Calmodulin, putative (Tc00.1047053508461.380) in Trypanosoma cruzi [Q4E4S1]

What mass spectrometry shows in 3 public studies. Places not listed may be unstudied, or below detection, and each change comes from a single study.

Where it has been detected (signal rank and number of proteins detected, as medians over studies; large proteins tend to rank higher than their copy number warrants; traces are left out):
  amastigotes [#500 of 4700 (1 study)]
  trypomastigotes [#480 of 3400 (1 study)]
  epimastigotes [#720 of 7500 (1 study)]
  cultured cells [#460 of 1900 (1 study)]
  cultured cells [#870 of 2600 (2 studies, 320 to 1400)]
  cultured cells (Trypanosoma cruzi with Rattus norvegicus) [#1100 of 3100 (1 study)]

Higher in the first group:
  Trypanosoma cruzi Sylvio X10 metacyclic trypomastigotes purified from culture vs Trypanosoma cruzi Sylvio X10 epimastigotes from axenic culture | metacyclic trypomastigotes vs epimastigotes | 1.7x (n=4)
  Trypanosoma cruzi Sylvio X10 amastigotes purified from infected H9-C2 cardiomyocyte cultures vs Trypanosoma cruzi Sylvio X10 epimastigotes from axenic culture | amastigotes vs epimastigotes | 1.4x (n=4)
  Trypanosoma cruzi Sylvio X10 cell culture-derived trypomastigotes from infected H9-C2 cardiomyocyte cultures vs Trypanosoma cruzi Sylvio X10 epimastigotes from axenic culture | cell-derived trypomastigotes vs epimastigotes | 2.8x (n=4)